**Cationic metabolites in brown adipose tissue of sham-operated male mice (Mus musculus)**

Brown adipose tissue was collected from adult male mice two weeks after a sham thoracic operation and snap-frozen. Water-soluble metabolites were measured by capillary electrophoresis time-of-flight mass spectrometry in positive mode, which detects amino acids, amines, choline derivatives and carnitines.

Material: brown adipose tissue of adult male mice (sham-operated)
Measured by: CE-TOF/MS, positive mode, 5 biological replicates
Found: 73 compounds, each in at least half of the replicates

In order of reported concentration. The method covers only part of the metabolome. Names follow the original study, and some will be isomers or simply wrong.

1. Taurine
2. Creatine
3. Urea
4. Glycerophosphocholine
5. Glutamine
6. Carnitine
7. Alanine
8. Glutamic acid
9. Glycine
10. Aspartic acid
11. Betaine
12. Allantoin
13. Nicotinamide
14. Hypotaurine
15. Glutathione disulfide
16. CAR 2:0
17. Choline
18. Serine
19. Threonine
20. Phosphorylcholine
21. Valine
22. Lysine
23. Thymidine
24. Glutathione
25. Leucine
26. Proline
27. Tyrosine
28. Histidine
29. Arginine
30. Phenylalanine
31. Isoleucine
32. Uridine
33. Hypoxanthine
34. Inosine
35. Asparagine
36. Anserine — seen in 4 of 5
37. Hydroxyproline
38. Methionine
39. Citrulline
40. Histamine
41. Tryptophan
42. gamma-Butyrobetaine
43. beta-Alanine
44. Adenosine
45. Carnosine
46. 2-Aminoadipic acid
47. S-Adenosylmethionine
48. Ornithine
49. Spermidine
50. Creatinine
51. 1-Methylhistamine
52. Thiamine monophosphate
53. Cytidine
54. Guanidoacetic acid — seen in 4 of 5
55. Gly-Gly
56. 3-Methylhistidine
57. N6,N6,N6-Trimethyllysine
58. Gly-Leu
59. Dimethylglycine
60. Norepinephrine
61. S-Adenosylhomocysteine
62. 5'-Methylthioadenosine
63. Pipecolic acid
64. 1-Methylnicotinamide
65. Adenine
66. GABA
67. Argininosuccinic acid — seen in 4 of 5
68. Guanosine
69. Trimethylamine N-oxide
70. Putrescine
71. Pyridoxamine 5'-phosphate — seen in 3 of 5
72. Glucosamine — seen in 3 of 5
73. Acetylcholine — seen in 3 of 5

Taurine is by far the most abundant cation, with creatine, urea and glycerophosphocholine next. Carnitine and acetylcarnitine are prominent, consistent with the tissue's heavy reliance on fatty acid oxidation for heat production.